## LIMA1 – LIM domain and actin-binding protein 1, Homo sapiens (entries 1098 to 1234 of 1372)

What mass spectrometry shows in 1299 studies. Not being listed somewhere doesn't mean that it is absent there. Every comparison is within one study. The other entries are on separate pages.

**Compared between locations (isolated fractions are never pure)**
Homo sapiens; hSYN1::dTomato+ neurons vs SOX2::EGFP+ progenitors at day 60: 1.5-fold lower (n=3)
Homo sapiens; hSYN1::dTomato+ neurons vs SOX2::EGFP+ progenitors at day 90: 2-fold lower (n=3)
Homo sapiens; hSYN1::dTomato+ neurons vs SOX2::EGFP+ progenitors at day 120: 2.1-fold lower (n=3)
Homo sapiens; ductal organoids vs exocrine tissue: 3.6-fold higher (n=2)
Homo sapiens; stroma vs tumor epithelium: 1.8-fold lower (n=15)
Homo sapiens; SCC-25 cells vs HSC-6 cells: 1.8-fold higher (n=3)
human SW480 colorectal cancer cells; small extracellular vesicles vs cell lysate: quantified only in SW480 sEV (n=3)
human SW480 colorectal cancer cells; large extracellular vesicles vs cell lysate: quantified only in SW480 lEV (n=3)
human SW620 colorectal cancer cells; small extracellular vesicles vs cell lysate: quantified only in SW620 sEV (n=3)
human SW620 colorectal cancer cells; large extracellular vesicles vs cell lysate: quantified only in SW620 lEV (n=3)
human SW620 colorectal cancer cells; small membrane-bound remnants vs cell lysate: quantified only in SW620 sMB-R (n=3)
Homo sapiens trophectoderm stem cells; extruded nanovesicles vs whole cell lysate: 4.4-fold lower (n=5)
Homo sapiens trophectoderm stem cells; extracellular vesicles vs whole cell lysate: 4.3-fold lower (n=6)

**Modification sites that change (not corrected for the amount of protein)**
K174 acetylation (Q9UHB6): human HAP1 cells; MS-275 (3 µM, 24 h) vs untreated: 1.4-fold higher (n=3)
K189 acetylation (Q9UHB6): human HAP1 cells; HDAC3 knockout with catalytically inactive HDAC3 vs wild type: 1.5-fold lower (n=3)
K302 acetylation (Q9UHB6): human HAP1 cells; MS-275 (3 µM, 24 h) vs untreated: 1.3-fold higher (n=3)
K381 acetylation (Q9UHB6): human HAP1 cells; MS-275 (3 µM, 24 h) vs untreated: 1.6-fold higher (n=3)
S13 phosphorylation (Q9UHB6): human BT-474 cells; 10% serum (10 min) vs untreated: 4.9-fold lower (n=4)
S132 phosphorylation (Q9UHB6): human MCF7 breast cancer cells; long-term estrogen-deprived (LTED) vs parental, both serum-starved and unstimulated: 3.8-fold higher (n=3)
S132 phosphorylation (Q9UHB6): human MCF7 breast cancer cells; tamoxifen-resistant (TAMR) vs parental, both serum-starved and unstimulated: 3.5-fold higher (n=3)
S132 phosphorylation (Q9UHB6): human pancreatic ductal adenocarcinoma cells; copanlisib (24 h) vs vehicle control (24 h): 1.7-fold lower (n=3)
S132 phosphorylation (Q9UHB6): human pancreatic ductal adenocarcinoma cells; copanlisib plus subasumstat (24 h) vs vehicle control (24 h): 1.6-fold lower (n=3)
S132 phosphorylation (Q9UHB6): human retinal pigment epithelial cells; okadaic acid vs untreated: 1.3-fold lower (n=3)
S132 phosphorylation (Q9UHB6): human RPE-1 retinal pigment epithelial cells; DYRK1A(WT)-SFB overexpression vs parental: 2.5-fold higher (n=4)
S132 phosphorylation (Q9UHB6): human RPE-1 retinal pigment epithelial cells; kinase-dead DYRK1A(K188R)-SFB vs wild-type DYRK1A-SFB overexpression: 2.4-fold lower (n=4)
S132 phosphorylation (Q9UHB6): differentiated human SGBS adipocytes at day 12; 2 µM rosiglitazone vs solvent control: 2.7-fold lower (n=4)
S132 phosphorylation (Q9UHB6): differentiated human SGBS adipocytes at day 12 vs human SGBS preadipocytes; differentiated adipocytes (solvent) vs preadipocytes: 5.4-fold lower (n=4)
S132 phosphorylation (Q9UHB6): human SU-DHL-4 cells; additional 10% serum (10 min) vs untreated: 6.4-fold lower (n=4)
S15 phosphorylation (Q9UHB6): human HaCaT cells; 10% serum (10 min) vs untreated: 1.7-fold higher (n=4)
S15 phosphorylation (Q9UHB6): human MCF-7 breast cancer cells; FGF4 (1 h) vs untreated: 3-fold higher (n=3)
S15 phosphorylation (Q9UHB6): human pluripotent stem cells differentiating into cerebral organoids; 8 days vs 0 min of differentiation: 2-fold higher (n=4)
S178 phosphorylation (Q9UHB6): human PANC-1 pancreatic carcinoma cells; vvDD-IL2 vaccinia virus infection vs mock: 1.6-fold higher (n=4)
S216 phosphorylation (Q9UHB6): human PANC-1 pancreatic carcinoma cells; vvDD-IL2 vaccinia virus infection vs mock: 2.4-fold higher (n=4)
S225 phosphorylation (Q9UHB6): human A549 cells; HBSS starvation (1 h) vs fed DMEM: 3.1-fold lower (n=6)
S225 phosphorylation (Q9UHB6): washed blood platelets from healthy adult volunteers; CRP-XL (10 µg/ml, 5 min) vs resting: 1.4-fold higher (n=5)
S225 phosphorylation (Q9UHB6): human cardiac myocytes (HCM) in culture; 10% serum (10 min) vs untreated: 2.9-fold higher (n=4)
S225 phosphorylation (Q9UHB6): human DLD-1 cells; 10% serum (10 min) vs untreated: 4.2-fold higher (n=4)
S225 phosphorylation (Q9UHB6): human NCI-H358 lung cancer cells; MRTX1257 (24 h) vs DMSO: 3.1-fold lower (n=4)
S225 phosphorylation (Q9UHB6): human NCI-H358 lung cancer cells; MRTX1257 (72 h) vs DMSO: 1.4-fold higher (n=4)
S225 phosphorylation (Q9UHB6): human HaCaT cells; 10% serum (10 min) vs untreated: 320-fold higher (n=4)
S225 phosphorylation (Q9UHB6): human MCF-7 breast cancer cells; FGF4 (1 h) vs untreated: 2.1-fold higher (n=3)
S225 phosphorylation (Q9UHB6): human MDA-MB-231 breast cancer cells; 500 nM HSND80 (4 h) vs DMSO: 3.5-fold lower (n=4)
S225 phosphorylation (Q9UHB6): human MIA PaCa-2 cells; 10% serum (10 min) vs untreated: 2-fold higher (n=4)
S225 phosphorylation (Q9UHB6): human ML-1 cells; 10% serum (10 min) vs untreated: 1.8-fold higher (n=4)
S225 phosphorylation (Q9UHB6): human PANC-1 pancreatic carcinoma cells; vvDD-IL2 vaccinia virus infection vs mock: 1.3-fold higher (n=4)
S225 phosphorylation (Q9UHB6): human pancreatic ductal adenocarcinoma cells; copanlisib (24 h) vs vehicle control (24 h): 2.6-fold lower (n=3)
S225 phosphorylation (Q9UHB6): human pancreatic ductal adenocarcinoma cells; copanlisib plus subasumstat (24 h) vs vehicle control (24 h): 3-fold lower (n=3)
S225 phosphorylation (Q9UHB6): human PC-3 prostate cancer cells, serum-starved overnight; clustered ephrin-A1-Fc (20 min) vs Fc control: 2.3-fold lower (n=4)
S225 phosphorylation (Q9UHB6): differentiated human SGBS adipocytes at day 12; 2 µM rosiglitazone vs solvent control: 1.9-fold higher (n=4)
S225 phosphorylation (Q9UHB6): human SU-DHL-4 cells; additional 10% serum (10 min) vs untreated: 3-fold higher (n=4)
S225 phosphorylation (Q9UHB6): human SW837 colorectal cancer cells; MRTX1257 (24 h) vs DMSO: 2.1-fold lower (n=4)
S228 phosphorylation (Q9UHB6): human NCI-H358 lung cancer cells; MRTX1257 (24 h) vs DMSO: 1.9-fold lower (n=4)
S228 phosphorylation (Q9UHB6): differentiated human SGBS adipocytes at day 12; 2 µM rosiglitazone vs solvent control: 3.5-fold higher (n=4)
S230 phosphorylation (Q9UHB6): human MIA PaCa-2 pancreatic cancer cells; MRTX1257 (24 h) vs DMSO: 1.7-fold higher (n=4)
S230 phosphorylation (Q9UHB6): human PANC-1 pancreatic carcinoma cells; vvDD-IL2 vaccinia virus infection vs mock: 1.4-fold lower (n=4)
S242 phosphorylation (Q9UHB6): human PANC-1 pancreatic carcinoma cells; vvDD-IL2 vaccinia virus infection vs mock: 1.6-fold higher (n=4)
S263 phosphorylation (Q9UHB6): human OVCAR5 ovarian cancer cells; cisplatin for 24 h vs untreated, V5 control cells: quantified only in V5 untreated (n=4)
S263 phosphorylation (Q9UHB6): human PANC-1 pancreatic carcinoma cells; vvDD-IL2 vaccinia virus infection vs mock: 1.5-fold lower (n=4)
S283 phosphorylation (Q9UHB6): human cardiac myocytes (HCM) in culture; 10% serum (10 min) vs untreated: 1.7-fold lower (n=4)
S294 phosphorylation (Q9UHB6): human PANC-1 pancreatic carcinoma cells; vvDD-IL2 vaccinia virus infection vs mock: 1.3-fold higher (n=4)
S331 phosphorylation (Q9UHB6): human PANC-1 pancreatic carcinoma cells; vvDD-IL2 vaccinia virus infection vs mock: 1.3-fold higher (n=4)
S336 phosphorylation (Q9UHB6): human PANC-1 pancreatic carcinoma cells; vvDD-IL2 vaccinia virus infection vs mock: 2.2-fold higher (n=4)
S343 phosphorylation (Q9UHB6): human PANC-1 pancreatic carcinoma cells; vvDD-IL2 vaccinia virus infection vs mock: 5.2-fold higher (n=4)
S346 phosphorylation (Q9UHB6): human PANC-1 pancreatic carcinoma cells; vvDD-IL2 vaccinia virus infection vs mock: 4.3-fold higher (n=4)
S362 phosphorylation (Q9UHB6): human 59M ovarian cancer cells; CT45 siRNA vs control siRNA, untreated: 2.4-fold lower (n=4)
S362 phosphorylation (Q9UHB6): human 59M ovarian cancer cells; CT45 siRNA vs control siRNA, carboplatin: 3.6-fold lower (n=4)
S362 phosphorylation (Q9UHB6): washed blood platelets from healthy adult volunteers; CRP-XL (10 µg/ml, 5 min) vs resting: 1.4-fold higher (n=5)
S362 phosphorylation (Q9UHB6): human cardiac myocytes (HCM) in culture; 10% serum (10 min) vs untreated: 1.7-fold lower (n=4)
S362 phosphorylation (Q9UHB6): human DLD-1 cells; 10% serum (10 min) vs untreated: 3.1-fold lower (n=4)
S362 phosphorylation (Q9UHB6): human H1975 lung adenocarcinoma cells; osimertinib-resistant AZR4 vs sensitive parental, both treated with 50 nM osimertinib for 1 h: 1.6-fold lower (n=3)
S362 phosphorylation (Q9UHB6): left ventricle myocardium of adult humans; advanced heart failure vs non-failing control: 1.8-fold higher (n=8)
S362 phosphorylation (Q9UHB6): human MCF7 breast cancer cells; long-term estrogen-deprived (LTED) vs parental, both serum-starved and unstimulated: 3.3-fold higher (n=3)
S362 phosphorylation (Q9UHB6): human MDA-MB-231 breast cancer cells; 500 nM HSND80 (24 h) vs DMSO: 1.7-fold lower (n=4)
S362 phosphorylation (Q9UHB6): human OVCAR5 ovarian cancer cells; cisplatin for 24 h vs untreated, V5 control cells: 2-fold lower (n=4)
S362 phosphorylation (Q9UHB6): human OVCAR5 ovarian cancer cells; cisplatin for 24 h vs untreated, V5-CT45 cells: 2.6-fold lower (n=4)
S362 phosphorylation (Q9UHB6): human pancreatic ductal adenocarcinoma cells; copanlisib plus subasumstat (24 h) vs vehicle control (24 h): 2.5-fold lower (n=3)
S362 phosphorylation (Q9UHB6): human retinal pigment epithelial cells; okadaic acid vs untreated: 1.6-fold lower (n=3)
S362 phosphorylation (Q9UHB6): human RPE-1 retinal pigment epithelial cells; DYRK1A(WT)-SFB overexpression vs parental: 1.5-fold higher (n=4)
S362 phosphorylation (Q9UHB6): human RPE-1 retinal pigment epithelial cells; kinase-dead DYRK1A(K188R)-SFB vs wild-type DYRK1A-SFB overexpression: 1.5-fold lower (n=4)
S362 phosphorylation (Q9UHB6): differentiated human SGBS adipocytes at day 12 vs human SGBS preadipocytes; differentiated adipocytes (solvent) vs preadipocytes: 1.7-fold lower (n=4)
S362 phosphorylation (Q9UHB6): human pluripotent stem cells differentiating into cerebral organoids; 4 days vs 0 min of differentiation: 1.6-fold lower (n=4)
S362 phosphorylation (Q9UHB6): human pluripotent stem cells differentiating into cerebral organoids; 8 days vs 0 min of differentiation: 1.8-fold lower (n=4)
S362 phosphorylation (Q9UHB6): human U251 glioblastoma cells; 10 µM L41 (72 h) vs untreated: 1.9-fold lower (n=4)
S365 phosphorylation (Q9UHB6): human 59M ovarian cancer cells; CT45 siRNA vs control siRNA, carboplatin: 2-fold lower (n=4)
S365 phosphorylation (Q9UHB6): human A549 cells; HBSS starvation (1 h) vs fed DMEM: 2.7-fold higher (n=6)
S365 phosphorylation (Q9UHB6): washed blood platelets from healthy adult volunteers; CRP-XL (10 µg/ml, 5 min) vs resting: 3.5-fold higher (n=5)
S365 phosphorylation (Q9UHB6): human pancreatic ductal adenocarcinoma cells; copanlisib (24 h) vs vehicle control (24 h): 1.7-fold lower (n=3)
S365 phosphorylation (Q9UHB6): human pancreatic ductal adenocarcinoma cells; copanlisib plus subasumstat (24 h) vs vehicle control (24 h): 1.5-fold lower (n=3)
S365 phosphorylation (Q9UHB6): human RPE-1 retinal pigment epithelial cells; DYRK1A(WT)-SFB overexpression vs parental: 1.9-fold higher (n=4)
S369 phosphorylation (Q9UHB6): human 59M ovarian cancer cells; CT45 siRNA vs control siRNA, carboplatin: 1.8-fold lower (n=4)
S369 phosphorylation (Q9UHB6): human A549 cells; HBSS starvation (1 h) vs fed DMEM: 3.1-fold higher (n=6)
S369 phosphorylation (Q9UHB6): human BL-2 Burkitt lymphoma cells; 30 min anti-IgM stimulation vs unstimulated, both with DMSO solvent: 1.6-fold lower (n=2)
S369 phosphorylation (Q9UHB6): human BT-474 cells; 10% serum (10 min) vs untreated: 1.7-fold lower (n=4)
S369 phosphorylation (Q9UHB6): human coronary artery endothelial cells in culture; VEGFA (5 min) vs untreated: 12-fold higher (n=4)
S369 phosphorylation (Q9UHB6): human DLD-1 cells; 10% serum (10 min) vs untreated: 1.8-fold higher (n=4)
S369 phosphorylation (Q9UHB6): human HepG2 cells; 10% serum (10 min) vs untreated: 1.6-fold lower (n=4)
S369 phosphorylation (Q9UHB6): human foreskin fibroblast HFF-1 cells; monkeypox virus infection (24 h) vs mock: 2.4-fold higher (n=5)
S369 phosphorylation (Q9UHB6): human MIA PaCa-2 pancreatic cancer cells; MRTX1257 (24 h) vs DMSO: 1.5-fold higher (n=4)
S369 phosphorylation (Q9UHB6): human ML-1 cells; 10% serum (10 min) vs untreated: 1.8-fold higher (n=4)
S369 phosphorylation (Q9UHB6): human OVCAR5 ovarian cancer cells; cisplatin for 24 h vs untreated, V5-CT45 cells: 1.7-fold lower (n=4)
S369 phosphorylation (Q9UHB6): human OVCAR-8 ovarian cancer cells; brigatinib (2.5 µM, 1 h) vs untreated: 2.1-fold lower (n=3)
S369 phosphorylation (Q9UHB6): human OVCAR-8 ovarian cancer cells; brigatinib (2.5 µM, 24 h) vs untreated: 1.9-fold lower (n=3)
S369 phosphorylation (Q9UHB6): human pancreatic ductal adenocarcinoma cells; copanlisib plus subasumstat (24 h) vs vehicle control (24 h): 1.5-fold lower (n=3)
S369 phosphorylation (Q9UHB6): human RPE-1 retinal pigment epithelial cells; DYRK1A(WT)-SFB overexpression vs parental: 1.4-fold higher (n=4)
S369 phosphorylation (Q9UHB6): differentiated human SGBS adipocytes at day 12; 2 µM rosiglitazone vs solvent control: 32-fold higher (n=4)
S369 phosphorylation (Q9UHB6): differentiated human SGBS adipocytes at day 12 vs human SGBS preadipocytes; differentiated adipocytes (solvent) vs preadipocytes: 50-fold lower (n=4)
S369 phosphorylation (Q9UHB6): human SW-480 colorectal adenocarcinoma cells; LB-100 (4 µM, 12 h) vs untreated: 5.6-fold higher (n=4)
S371 phosphorylation (Q9UHB6): human BL-2 Burkitt lymphoma cells; 30 min anti-IgM stimulation vs unstimulated, both with DMSO solvent: 1.8-fold lower (n=2)
S371 phosphorylation (Q9UHB6): washed blood platelets from healthy adult volunteers; CRP-XL (10 µg/ml, 5 min) vs resting: 2-fold higher (n=5)
S371 phosphorylation (Q9UHB6): human OVCAR5 ovarian cancer cells; cisplatin for 24 h vs untreated, V5 control cells: 2.3-fold lower (n=4)
S371 phosphorylation (Q9UHB6): human retinal pigment epithelial cells; okadaic acid vs untreated: 1.5-fold lower (n=3)
S371 phosphorylation (Q9UHB6): human RPE-1 retinal pigment epithelial cells; DYRK1A(WT)-SFB overexpression vs parental: 3.2-fold higher (n=4)
S371 phosphorylation (Q9UHB6): human RPE-1 retinal pigment epithelial cells; kinase-dead DYRK1A(K188R)-SFB vs wild-type DYRK1A-SFB overexpression: 3-fold lower (n=4)
S371 and/or S373 phosphorylation (Q9UHB6): human OVCAR-8 ovarian cancer cells; brigatinib (2.5 µM, 1 h) vs untreated: 1.8-fold lower (n=3)
S371 and/or S373 phosphorylation (Q9UHB6): human OVCAR-8 ovarian cancer cells; brigatinib (2.5 µM, 24 h) vs untreated: 1.9-fold lower (n=3)
S373 phosphorylation (Q9UHB6): human RPE-1 retinal pigment epithelial cells; DYRK1A(WT)-SFB overexpression vs parental: 1.5-fold higher (n=4)
S374 phosphorylation (Q9UHB6): washed blood platelets from healthy adult volunteers; CRP-XL (10 µg/ml, 5 min) vs resting: 1.7-fold lower (n=5)
S374 phosphorylation (Q9UHB6): human cardiac myocytes (HCM) in culture; 10% serum (10 min) vs untreated: 1.8-fold lower (n=4)
S374 phosphorylation (Q9UHB6): human pancreatic ductal adenocarcinoma cells; copanlisib (24 h) vs vehicle control (24 h): 1.7-fold lower (n=3)
S374 phosphorylation (Q9UHB6): human pancreatic ductal adenocarcinoma cells; copanlisib plus subasumstat (24 h) vs vehicle control (24 h): 1.7-fold lower (n=3)
S374 phosphorylation (Q9UHB6): human retinal pigment epithelial cells; okadaic acid vs untreated: 1.4-fold lower (n=3)
S374 phosphorylation (Q9UHB6): differentiated human SGBS adipocytes at day 12 vs human SGBS preadipocytes; differentiated adipocytes (solvent) vs preadipocytes: quantified only in preadipocytes (n=4)
S374 phosphorylation (Q9UHB6): human pluripotent stem cells differentiating into cerebral organoids; 4 days vs 0 min of differentiation: 2.2-fold lower (n=4)
S374 phosphorylation (Q9UHB6): human pluripotent stem cells differentiating into cerebral organoids; 8 days vs 0 min of differentiation: 2.5-fold lower (n=4)
S4 phosphorylation (Q9UHB6): human liver cancer cells; PIM3 overexpression vs control: 1.6-fold higher (n=3)
S4 phosphorylation (Q9UHB6): human SW-480 colorectal adenocarcinoma cells; LB-100 (4 µM, 12 h) vs untreated: 3.1-fold higher (n=4)
S490 phosphorylation (Q9UHB6): human 59M ovarian cancer cells; carboplatin vs untreated, control siRNA: 68-fold lower (n=4)
S490 phosphorylation (Q9UHB6): human 59M ovarian cancer cells; CT45 siRNA vs control siRNA, untreated: 60-fold lower (n=4)
S490 phosphorylation (Q9UHB6): human A549-ACE2 cells; SARS-CoV-2 infection (24 h) vs mock: 1.7-fold higher (n=3)
S490 phosphorylation (Q9UHB6): human BL-2 Burkitt lymphoma cells; 30 min anti-IgM stimulation vs unstimulated, both with DMSO solvent: 1.7-fold higher (n=2)
S490 phosphorylation (Q9UHB6): human coronary artery endothelial cells in culture; VEGFA (15 min) vs untreated: 1.9-fold higher (n=4)
S490 phosphorylation (Q9UHB6): human H1975 lung adenocarcinoma cells; osimertinib-resistant AZR4 vs sensitive parental, both treated with 50 nM osimertinib for 1 h: 2.1-fold lower (n=3)
S490 phosphorylation (Q9UHB6): left ventricle myocardium of adult humans; advanced heart failure vs non-failing control: 2-fold higher (n=8)
S490 phosphorylation (Q9UHB6): human foreskin fibroblast HFF-1 cells; monkeypox virus infection (24 h) vs mock: 1.6-fold higher (n=5)
S490 phosphorylation (Q9UHB6): human Jurkat T cells; activation for 15 min vs unstimulated: 1.7-fold higher (n=3)
S490 phosphorylation (Q9UHB6): human Jurkat T cells; activation for 6 h vs unstimulated: 2.2-fold higher (n=3)
S490 phosphorylation (Q9UHB6): human Jurkat T cells; activation for 18 h vs unstimulated: 2.4-fold higher (n=3)